# Protein content of mouse lung measured by GeLC-MS spectral counting (1 to 274 of 3838)

Whole lungs from healthy mice were extracted, separated by SDS-PAGE, digested in gel and analysed by LC-MS/MS, and proteins are ranked by matched spectral counts. Lung tissue is a mix of thin alveolar epithelium, a dense capillary network, smooth muscle and immune cells, and it holds a lot of blood.

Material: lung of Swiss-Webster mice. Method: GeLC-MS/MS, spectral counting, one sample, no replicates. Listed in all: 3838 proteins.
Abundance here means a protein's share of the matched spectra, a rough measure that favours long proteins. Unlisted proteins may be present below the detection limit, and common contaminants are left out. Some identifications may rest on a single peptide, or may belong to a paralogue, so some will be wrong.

Ahnak (AHNAK nucleoprotein isoform 1) [IPI00553798]: 20000 ppm; Flna (Filamin-A) [Q8BTM8]: 9400 ppm; Dync1h1 (Cytoplasmic dynein 1 heavy chain 1) [Q9JHU4]: 8700 ppm; Macf1 (Microtubule-actin cross-linking factor 1) [IPI00229613]: 8300 ppm; Tln1 (Talin-1) [P26039]: 7100 ppm; Hba-a2 (Putative uncharacterized protein) [IPI00110658]: 6600 ppm; Hbb-b1 (Hemoglobin subunit beta-1) [P02088]: 5800 ppm; Fasn (Fatty acid synthase) [P19096]: 5600 ppm; Hbb-b2 (Hemoglobin subunit beta-2) [P02089]: 5400 ppm; Cltc (Clathrin heavy chain 1) [Q68FD5]: 5000 ppm; Myh9 (Myosin-9) [Q8VDD5]: 4700 ppm; Tuba1a (Tubulin alpha-1A chain) [P68369]: 4500 ppm.
Iqgap1 (Ras GTPase-activating-like protein IQGAP1) [Q9JKF1]: 4500 ppm; Akap12 (A-kinase anchor protein 12) [Q9WTQ5]: 4300 ppm; Vcl (Vinculin) [Q64727]: 3700 ppm; C3 (Complement C3) [P01027]: 3600 ppm; Tns1 (Tensin-1) [E9Q0S6]: 3600 ppm; Hsp90ab1 (Heat shock protein HSP 90-beta) [P11499]: 3500 ppm; Eef1a1 (Elongation factor 1-alpha 1) [P10126]: 3300 ppm; Trf (Serotransferrin) [IPI00139788]: 3200 ppm; Serpina3k (Serine protease inhibitor A3K) [P07759]: 3200 ppm; Actb (Actin, cytoplasmic 1) [P60710]: 3100 ppm; Pzp (Pregnancy zone protein) [Q61838]: 3100 ppm; Eef2 (Elongation factor 2) [P58252]: 2900 ppm.
Tubb2b (Tubulin beta-2B chain) [Q9CWF2]: 2900 ppm; Flnb (Filamin-B) [Q80X90]: 2900 ppm; Inmt (Indolethylamine N-methyltransferase) [P40936]: 2800 ppm; Myof (Myoferlin) [Q69ZN7]: 2700 ppm; Spna2 (Spectrin alpha chain, brain) [IPI00753793]: 2700 ppm; Fermt2 (Fermitin family homolog 2) [Q8CIB5]: 2600 ppm; Dpysl2 (Dihydropyrimidinase-related protein 2) [O08553]: 2600 ppm; Ubr4 (E3 ubiquitin-protein ligase UBR4) [A2AN08]: 2400 ppm; Cbr2 (Carbonyl reductase [NADPH] 2) [P08074]: 2300 ppm; Hsp90b1 (Endoplasmin) [P08113]: 2300 ppm; Hspa8 (Heat shock cognate 71 kDa protein) [P63017]: 2200 ppm; Uba1 (Ubiquitin-like modifier-activating enzyme 1) [Q02053]: 2200 ppm.
Acly (ATP-citrate synthase) [Q91V92]: 2200 ppm; Plec1 (Plectin-1) [IPI00400215]: 2200 ppm; Tkt (Transketolase) [P40142]: 2100 ppm; Lrp1 (Prolow-density lipoprotein receptor-related protein 1) [Q91ZX7]: 2100 ppm; Copa (Coatomer subunit alpha) [Q8CIE6]: 2100 ppm; Hspa5 (Endoplasmic reticulum chaperone BiP) [P20029]: 2100 ppm; Anxa6 (Annexin A6) [P14824]: 2100 ppm; Msn (Moesin) [P26041]: 2100 ppm; Mug1 (Murinoglobulin-1) [P28665]: 2000 ppm; Myh11 (Myosin-11) [O08638]: 2000 ppm; Sec14l3 [IPI00380873]: 2000 ppm; Selenbp2 (Selenium-binding protein 2) [Q63836]: 1900 ppm.
Hsp90aa1 (Heat shock protein HSP 90-alpha) [P07901]: 1900 ppm; Atp5b (ATP synthase subunit beta, mitochondrial) [IPI00468481]: 1900 ppm; Ace (Angiotensin-converting enzyme) [P09470]: 1900 ppm; Vcp (Transitional endoplasmic reticulum ATPase) [Q01853]: 1900 ppm; P4hb (Protein disulfide-isomerase) [P09103]: 1900 ppm; Utrn (utrophin) [IPI00353420]: 1800 ppm; Spnb2 (Spectrin beta chain, brain 1) [IPI00121892]: 1800 ppm; Xdh (Xanthine dehydrogenase/oxidase) [Q00519]: 1800 ppm; Spna1 (Spectrin alpha chain, erythrocyte) [IPI00323230]: 1800 ppm; Rrbp1 (Ribosome-binding protein 1) [Q99PL5]: 1800 ppm; Atp5a1 (ATP synthase subunit alpha, mitochondrial) [IPI00130280]: 1800 ppm; Itgb1 (Integrin beta-1) [P09055]: 1700 ppm.
Serpina1c (Alpha-1-antitrypsin 1-3) [Q00896]: 1700 ppm; Tnks1bp1 (182 kDa tankyrase-1-binding protein) [P58871]: 1600 ppm; Ehd2 (EH domain-containing protein 2) [Q8BH64]: 1600 ppm; Slc4a1 (Band 3 anion transport protein) [P04919]: 1600 ppm; Gm3200 (similar to Glyceraldehyde-3-phosphate dehydrogenase) [IPI00271869]: 1600 ppm; Acta1 (Actin, alpha skeletal muscle) [P68134]: 1600 ppm; Vps13c (Intermembrane lipid transfer protein VPS13C) [Q8BX70]: 1600 ppm; Mtap4 (Microtubule-associated protein 4) [IPI00408119]: 1600 ppm; Anxa5 (Annexin A5) [P48036]: 1500 ppm; Slc25a4 (ADP/ATP translocase 1) [P48962]: 1500 ppm; Hyou1 (Hypoxia up-regulated protein 1) [Q9JKR6]: 1500 ppm; Ogdh (2-oxoglutarate dehydrogenase complex component E1) [Q60597]: 1500 ppm.
Ank1 (Ankyrin-1) [Q02357]: 1500 ppm; Spnb1 (spectrin beta 1) [IPI00131376]: 1500 ppm; Mylk (Myosin light chain kinase, smooth muscle) [Q6PDN3]: 1500 ppm; Ces3 (Carboxylesterase 3) [IPI00387289]: 1500 ppm; Usp9x (Ubiquitin carboxyl-terminal hydrolase 9X) [P70398]: 1400 ppm; Pkm2 (Pyruvate kinase isozymes M1/M2) [IPI00407130]: 1400 ppm; Aldh2 (Aldehyde dehydrogenase, mitochondrial) [P47738]: 1400 ppm; Fmo2 (Dimethylaniline monooxygenase [N-oxide-forming] 2) [Q8K2I3]: 1400 ppm; Enpep (Glutamyl aminopeptidase) [P16406]: 1400 ppm; Acaca (Acetyl-CoA carboxylase 1) [Q5SWU9]: 1400 ppm; Car2 (Carbonic anhydrase 2) [IPI00121534]: 1400 ppm; Dctn1 (Dynactin subunit 1) [O08788]: 1300 ppm.
Huwe1 (E3 ubiquitin-protein ligase HUWE1) [Q7TMY8]: 1300 ppm; Scn7a (Sodium channel protein type 7 subunit alpha) [B1AYL1]: 1300 ppm; Eprs (Bifunctional aminoacyl-tRNA synthetase) [IPI00339916]: 1300 ppm; Por (NADPH--cytochrome P450 reductase) [P37040]: 1300 ppm; Calr (Calreticulin) [P14211]: 1300 ppm; Anxa2 (Annexin A2) [P07356]: 1300 ppm; Atp2a2 (Sarcoplasmic/endoplasmic reticulum calcium ATPase 2) [O55143]: 1300 ppm; Aldoa (Fructose-bisphosphate aldolase A) [P05064]: 1300 ppm; Fam62a (Extended synaptotagmin-1) [IPI00128450]: 1300 ppm; Cp (Ceruloplasmin) [Q61147]: 1300 ppm; Ywhae (14-3-3 protein epsilon) [P62259]: 1300 ppm; Fhl1 (Four and a half LIM domains protein 1) [P97447]: 1300 ppm.
Hdlbp (Vigilin) [Q8VDJ3]: 1300 ppm; Tln2 (Talin-2) [Q71LX4]: 1200 ppm; IPI00761611 (Ring finger protein 213): 1200 ppm; Gcn1l1 (GCN1 general control of amino-acid synthesis 1-like 1) [IPI00457499]: 1200 ppm; Pygm (Glycogen phosphorylase, muscle form) [Q9WUB3]: 1200 ppm; Fga (Fibrinogen alpha chain) [E9PV24]: 1200 ppm; Hpx (Hemopexin) [Q91X72]: 1200 ppm; Pdia3 (Protein disulfide-isomerase A3) [P27773]: 1200 ppm; Myh14 (Myosin-14) [Q6URW6]: 1200 ppm; Gsn (Gelsolin) [P13020]: 1200 ppm; Ugcgl1 (UDP-glucose:glycoprotein glucosyltransferase 1) [IPI00762897]: 1200 ppm; Gyg (Glycogenin-1) [IPI00264062]: 1200 ppm.
Ap2b1 (AP-2 complex subunit beta) [Q9DBG3]: 1200 ppm; Ganab (Neutral alpha-glucosidase AB) [Q8BHN3]: 1200 ppm; Aco2 (Aconitate hydratase, mitochondrial) [Q99KI0]: 1200 ppm; Eif3a (Eukaryotic translation initiation factor 3 subunit A) [P23116]: 1200 ppm; Prdx6 (Peroxiredoxin-6) [O08709]: 1200 ppm; Cand1 (Cullin-associated NEDD8-dissociated protein 1) [Q6ZQ38]: 1200 ppm; Cat (Catalase) [P24270]: 1200 ppm; Hspg2 (Basement membrane-specific heparan sulfate proteoglycan core protein) [Q05793]: 1200 ppm; Aldh1a1 (Aldehyde dehydrogenase 1A1) [P24549]: 1100 ppm; Ywhaz (14-3-3 protein zeta/delta) [P63101]: 1100 ppm; Hnrnpu (Heterogeneous nuclear ribonucleoprotein U) [Q8VEK3]: 1100 ppm; Es1 (Liver carboxylesterase N) [IPI00138342]: 1100 ppm.
Ipo5 (Importin-5) [Q8BKC5]: 1100 ppm; Rpn2 (Dolichyl-diphosphooligosaccharide--protein glycosyltransferase subunit 2) [Q9DBG6]: 1100 ppm; Ehd1 (EH domain-containing protein 1) [Q9WVK4]: 1100 ppm; Cpamd8 (Murinoglobulin-2) [IPI00271262]: 1100 ppm; Ager (Advanced glycosylation end product-specific receptor) [Q62151]: 1100 ppm; Fhod1 (FH1/FH2 domain-containing protein 1) [Q6P9Q4]: 1100 ppm; Fgb (Fibrinogen beta chain) [Q8K0E8]: 1100 ppm; Hspa4 (Heat shock 70 kDa protein 4) [Q61316]: 1100 ppm; Lcp1 (Plastin-2) [Q61233]: 1100 ppm; Ckm (Creatine kinase M-type) [P07310]: 1100 ppm; Golgb1 (golgi autoantigen, golgin subfamily b, macrogolgin 1) [IPI00929857]: 1100 ppm; Sec31a (Protein transport protein Sec31A) [Q3UPL0]: 1100 ppm.
Atp2a1 (Sarcoplasmic/endoplasmic reticulum calcium ATPase 1) [Q8R429]: 1100 ppm; Prep (Prolyl endopeptidase) [Q9QUR6]: 1100 ppm; Gdi2 (Rab GDP dissociation inhibitor beta) [Q61598]: 1000 ppm; Ctnna1 (Catenin alpha-1) [P26231]: 1000 ppm; Atp1a1 (Sodium/potassium-transporting ATPase subunit alpha-1) [Q8VDN2]: 1000 ppm; Copb2 (Coatomer subunit beta') [O55029]: 1000 ppm; Pls3 (Plastin-3) [Q99K51]: 1000 ppm; Cfh (Complement factor H) [P06909]: 1000 ppm; Vwa5a (von Willebrand factor A domain-containing protein 5A) [Q99KC8]: 1000 ppm; Ddb1 (DNA damage-binding protein 1) [Q3U1J4]: 1000 ppm; Kif5b (Kinesin-1 heavy chain) [Q61768]: 1000 ppm; Col6a3 (Col6a3 protein) [IPI00830749]: 1000 ppm.
Epb4.1l2 (4.1G protein) [IPI00110107]: 1000 ppm; Birc6 (Dual E2 ubiquitin-conjugating enzyme/E3 ubiquitin-protein ligase BIRC6) [O88738]: 1000 ppm; Samhd1 (Deoxynucleoside triphosphate triphosphohydrolase SAMHD1) [Q60710]: 990 ppm; Nnt (NAD(P) transhydrogenase, mitochondrial) [Q61941]: 990 ppm; Dock9 (Dedicator of cytokinesis protein 9) [Q8BIK4]: 990 ppm; Tubb4 (Tubulin beta-4 chain) [IPI00109073]: 990 ppm; Hspd1 (60 kDa heat shock protein, mitochondrial) [P63038]: 990 ppm; Wdr1 (WD repeat-containing protein 1) [O88342]: 980 ppm; Pfn1 (Profilin-1) [P62962]: 970 ppm; Ehd4 (EH domain-containing protein 4) [Q9EQP2]: 970 ppm; Pecam1 (Platelet endothelial cell adhesion molecule) [Q08481]: 960 ppm; Ctnnb1 (Catenin beta-1) [Q02248]: 960 ppm.
Itga1 (Integrin alpha-1) [Q3V3R4]: 960 ppm; Hspa9 (Stress-70 protein, mitochondrial) [P38647]: 950 ppm; Cspg4 (Chondroitin sulfate proteoglycan 4) [Q8VHY0]: 950 ppm; Mthfd1 (C-1-tetrahydrofolate synthase, cytoplasmic) [Q922D8]: 950 ppm; Gucy1b3 (Guanylate cyclase soluble subunit beta-1) [IPI00118880]: 950 ppm; Itga3 (Integrin alpha-3) [Q62470]: 950 ppm; Arhgdia (Rho GDP-dissociation inhibitor 1) [Q99PT1]: 950 ppm; Nckap1 (Nck-associated protein 1) [P28660]: 940 ppm; Tagln2 (Transgelin-2) [Q9WVA4]: 940 ppm; Prdx2 (Peroxiredoxin-2) [Q61171]: 940 ppm; Apob (Apolipoprotein B-100) [E9Q414]: 940 ppm; Hnrnpk (Heterogeneous nuclear ribonucleoprotein K) [P61979]: 940 ppm.
Dnm2 (Dynamin-2) [P39054]: 930 ppm; Adh1 (Alcohol dehydrogenase 1) [P00329]: 920 ppm; Capn2 (Calpain-2 catalytic subunit) [O08529]: 920 ppm; Fam129b (Niban-like protein 1) [IPI00330695]: 920 ppm; Amy2a5 (Pancreatic alpha-amylase 2a5) [P00688]: 910 ppm; Pdia4 (Protein disulfide-isomerase A4) [P08003]: 900 ppm; Aldh1a7 (Aldehyde dehydrogenase, cytosolic 1) [O35945]: 900 ppm; Rpn1 (Dolichyl-diphosphooligosaccharide--protein glycosyltransferase subunit 1) [Q91YQ5]: 890 ppm; Vars (Valyl-tRNA synthetase) [IPI00130353]: 890 ppm; Myh10 (Myosin-10) [Q61879]: 880 ppm; Lama4 (Laminin subunit alpha-4) [P97927]: 880 ppm; Lamc1 (Laminin subunit gamma-1) [P02468]: 870 ppm.
Rps3 (Small ribosomal subunit protein uS3) [P62908]: 860 ppm; Cyp2f2 (Cytochrome P450 2F2) [P33267]: 860 ppm; Anxa3 (Annexin A3) [O35639]: 860 ppm; Glud1 (Glutamate dehydrogenase 1, mitochondrial) [P26443]: 860 ppm; Sdha (Succinate dehydrogenase [ubiquinone] flavoprotein subunit, mitochondrial) [Q8K2B3]: 860 ppm; Ctnnd1 (Catenin delta-1) [P30999]: 860 ppm; Atp2a3 (Sarcoplasmic/endoplasmic reticulum calcium ATPase 3) [Q64518]: 860 ppm; Snd1 (Staphylococcal nuclease domain-containing protein 1) [Q78PY7]: 860 ppm; Rtn4 (Reticulon-4) [Q99P72]: 860 ppm; Ptk7 (Inactive tyrosine-protein kinase 7) [Q8BKG3]: 860 ppm; Tagln (Transgelin) [P37804]: 860 ppm; Pcx (Putative uncharacterized protein) [IPI00114710]: 860 ppm.
Copg (Putative uncharacterized protein) [IPI00223437]: 860 ppm; Psmd1 (26S proteasome non-ATPase regulatory subunit 1) [Q3TXS7]: 850 ppm; Eea1 (Early endosome antigen 1) [Q8BL66]: 830 ppm; Itih4 (Inter alpha-trypsin inhibitor, heavy chain 4) [A6X935]: 830 ppm; Slk (STE20-like serine/threonine-protein kinase) [O54988]: 830 ppm; Clic4 (Chloride intracellular channel protein 4) [Q9QYB1]: 830 ppm; Xpo1 (Exportin-1) [Q6P5F9]: 820 ppm; Rab7 (Ras-related protein Rab-7a) [IPI00408892]: 820 ppm; Prdx1 (Peroxiredoxin-1) [P35700]: 820 ppm; Limch1 (LIM and calponin homology domains-containing protein 1) [Q3UH68]: 820 ppm; Ptbp1 (Polypyrimidine tract-binding protein 1) [P17225]: 810 ppm; Psmd2 (26S proteasome non-ATPase regulatory subunit 2) [Q8VDM4]: 810 ppm.
Tpp2 (Tripeptidyl-peptidase 2) [Q64514]: 810 ppm; Lars (Leucyl-tRNA synthetase, cytoplasmic) [IPI00453819]: 810 ppm; Mettl7a1 (MCG20149, isoform CRA_a) [IPI00226218]: 800 ppm; Ncl (Nucleolin) [P09405]: 800 ppm; Eif4g1 (Eukaryotic translation initiation factor 4 gamma 1) [Q6NZJ6]: 800 ppm; Hadha (Trifunctional enzyme subunit alpha, mitochondrial) [Q8BMS1]: 790 ppm; Fmo1 (Flavin-containing monooxygenase 1) [P50285]: 780 ppm; Gstm2 (Glutathione S-transferase Mu 2) [P15626]: 780 ppm; Acaa2 (3-ketoacyl-CoA thiolase, mitochondrial) [Q8BWT1]: 780 ppm; Uba52 (Ubiquitin-ribosomal protein eL40 fusion protein) [P62984]: 770 ppm; Dysf (Dysferlin) [Q9ESD7]: 770 ppm; Cap1 (Adenylyl cyclase-associated protein 1) [P40124]: 760 ppm.
Rock2 (Rho-associated protein kinase 2) [P70336]: 760 ppm; Dstn (Destrin) [Q9R0P5]: 750 ppm; Dpp4 (Dipeptidyl peptidase 4) [P28843]: 750 ppm; Rhoc (Rho-related GTP-binding protein RhoC) [Q62159]: 750 ppm; Usp5 (Ubiquitin carboxyl-terminal hydrolase 5) [P56399]: 750 ppm; Anxa1 (Annexin A1) [P10107]: 750 ppm; Mtor (Serine/threonine-protein kinase mTOR) [Q9JLN9]: 740 ppm; Tns3 (Tensin-3) [Q5SSZ5]: 740 ppm; Copb1 (Coatomer subunit beta) [Q9JIF7]: 740 ppm; Oplah (5-oxoprolinase) [Q8K010]: 740 ppm; Kpnb1 (Importin subunit beta-1) [P70168]: 740 ppm; Cyfip1 (Cytoplasmic FMR1-interacting protein 1) [Q7TMB8]: 740 ppm.
Idh2 (Isocitrate dehydrogenase [NADP], mitochondrial) [P54071]: 730 ppm; Gucy1a3 (Guanylate cyclase soluble subunit alpha-3) [IPI00120015]: 730 ppm; Arf2 (ADP-ribosylation factor 2) [Q8BSL7]: 730 ppm; Spag9 (C-Jun-amino-terminal kinase-interacting protein 4) [Q58A65]: 730 ppm; Cad (Multifunctional protein CAD) [B2RQC6]: 730 ppm; Ptrf (Polymerase I and transcript release factor) [IPI00117689]: 730 ppm; Arhgef12 (Rho guanine nucleotide exchange factor 12) [Q8R4H2]: 730 ppm; Nid1 (Nidogen-1) [P10493]: 720 ppm; Lamb1-1 (laminin B1 subunit 1) [IPI00338785]: 720 ppm; Diap1 (Protein diaphanous homolog 1) [IPI00808370]: 720 ppm; Cast (Calpastatin) [P51125]: 720 ppm; Pdcd6ip (Programmed cell death 6-interacting protein) [Q9WU78]: 720 ppm.
Rab1 (Ras-related protein Rab-1A) [IPI00114560]: 710 ppm; Myo1c (Unconventional myosin-Ic) [Q9WTI7]: 710 ppm; Dock1 (Dedicator of cytokinesis protein 1) [Q8BUR4]: 710 ppm; Upf1 (Regulator of nonsense transcripts 1) [Q9EPU0]: 710 ppm; Clip1 (CAP-Gly domain-containing linker protein 1) [Q922J3]: 710 ppm; Fabp5 (Fatty acid-binding protein 5) [Q05816]: 710 ppm; Hmcn1 (Hemicentin-1) [D3YXG0]: 710 ppm; Gm15387 (High mobility group protein B1) [IPI00420261]: 710 ppm; Pgk1 (Phosphoglycerate kinase 1) [P09411]: 710 ppm; Immt (MICOS complex subunit Mic60) [Q8CAQ8]: 700 ppm; IPI00123176 (37 kDa protein): 700 ppm; Iars (Isoleucyl-tRNA synthetase, cytoplasmic) [IPI00225201]: 700 ppm.
Pde5a (cGMP-specific 3',5'-cyclic phosphodiesterase) [Q8CG03]: 700 ppm; Nme2 (Nucleoside diphosphate kinase B) [Q01768]: 700 ppm; Anpep (Aminopeptidase N) [P97449]: 700 ppm; Marcks (Myristoylated alanine-rich C-kinase substrate) [P26645]: 690 ppm; Vps35 (Vacuolar protein sorting-associated protein 35) [Q9EQH3]: 690 ppm; Ldha (L-lactate dehydrogenase A chain) [P06151]: 690 ppm; Cnot1 (CCR4-NOT transcription complex subunit 1) [Q6ZQ08]: 680 ppm; Gnb1 (Guanine nucleotide-binding protein G(I)/G(S)/G(T) subunit beta-1) [P62874]: 680 ppm; Esd (S-formylglutathione hydrolase) [Q9R0P3]: 680 ppm; Csrp1 (Cysteine and glycine-rich protein 1) [P97315]: 670 ppm; Pgam1 (Phosphoglycerate mutase 1) [Q9DBJ1]: 670 ppm; Kif13b (kinesin family member 13B) [IPI00761751]: 670 ppm.
Cdc42 (Cell division control protein 42 homolog) [P60766]: 670 ppm; Atp2b1 (Plasma membrane calcium-transporting ATPase 1) [G5E829]: 670 ppm; Thbd (Thrombomodulin) [P15306]: 670 ppm; LOC100044223 (Alpha-enolase) [IPI00462072]: 660 ppm; Gvin1 (Interferon-induced very large GTPase 1) [Q80SU7]: 660 ppm; Ipo7 (Importin-7) [Q9EPL8]: 660 ppm; Dpysl3 (Dihydropyrimidinase-related protein 3) [Q62188]: 660 ppm; Bcam (Basal cell adhesion molecule) [Q9R069]: 660 ppm; Dpp3 (Dipeptidyl peptidase 3) [Q99KK7]: 660 ppm; Nrp1 (Neuropilin-1) [P97333]: 650 ppm.

Large cytoskeletal and adhesion proteins dominate, including AHNAK, filamin-A, talin-1, vinculin and tensin-1. Spectral counting favours such long proteins. Lung-enriched enzymes such as indolethylamine N-methyltransferase, carbonyl reductase 2 and selenium-binding protein 2 are present, and the abundant hemoglobin and other serum proteins reflect the blood content of the organ.